**Calcineurin subunit B type 1b isoform X1 (ppp3r1b), Danio rerio [Q66HZ0]**

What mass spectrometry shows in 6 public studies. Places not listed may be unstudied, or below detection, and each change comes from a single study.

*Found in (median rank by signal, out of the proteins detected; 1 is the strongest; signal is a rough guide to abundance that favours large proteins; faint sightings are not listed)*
- larval trunk  no. 670 of 5700 (1 study)
- eye  no. 580 of 2700 (1 study)
- endothelial cells  no. 650 of 2000 (1 study)
- atrium  no. 2000 of 5300 (1 study)
- ventricle  no. 2100 of 5000 (1 study)
- PAC2 cells  no. 2600 of 6400 (1 study)
- liver  no. 2900 of 5200 (1 study)